Atp10b (Phospholipid-transporting ATPase VB), Mus musculus

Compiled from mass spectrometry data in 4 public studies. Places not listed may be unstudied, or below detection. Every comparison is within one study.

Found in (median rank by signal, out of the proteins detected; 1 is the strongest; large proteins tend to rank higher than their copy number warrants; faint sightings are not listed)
- pre-B cells — rank 230 of 3100 (1 study)
- 3T3-L1 adipocytes — rank 340 of 3000 (1 study)

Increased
- wild-type C. rodentium-attached cells (6 dpi) vs uninfected, in EpCAM+ colonic epithelial cells sorted from distal colon of C57BL/6 mice: 2.1-fold (n=3)
- CRM12 C. rodentium-attached cells (6 dpi) vs uninfected, in EpCAM+ colonic epithelial cells sorted from distal colon of C57BL/6 mice: 2-fold (n=3)
- wild-type Citrobacter rodentium infection vs uninfected, in intestinal epithelial cells isolated from the colon of mice: 1.4-fold (n=2)